## Staphylococcus aureus SAUSA300_1324 (Probable queuosine precursor transporter) [A0A0H2XER0]

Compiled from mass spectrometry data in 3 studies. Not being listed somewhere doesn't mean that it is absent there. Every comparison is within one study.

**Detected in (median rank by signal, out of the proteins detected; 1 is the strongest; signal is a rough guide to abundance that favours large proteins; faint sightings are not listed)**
cultured cells [#1000 of 1500 (2 studies, 660 to 1300)]

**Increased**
6 µM L15 (5 h) vs DMSO — Staphylococcus aureus USA300 Lac (JE2) cells — 2.1-fold (n=4)

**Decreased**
6 h vs 3 h of growth — cells of Staphylococcus aureus USA300 LAC grown in TSB — 1.8-fold (n=4)
16 h vs 3 h of growth — cells of Staphylococcus aureus USA300 LAC grown in TSB — 2.5-fold (n=4)

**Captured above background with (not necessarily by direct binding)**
3 µM L15 probe vs DMSO — Staphylococcus aureus USA300 Lac (JE2) cells, UV-irradiated, biotin-clicked and streptavidin-enriched — 3.3-fold (n=4)
6 µM L15 probe vs DMSO — Staphylococcus aureus USA300 Lac (JE2) cells, UV-irradiated, biotin-clicked and streptavidin-enriched — 3.6-fold (n=4)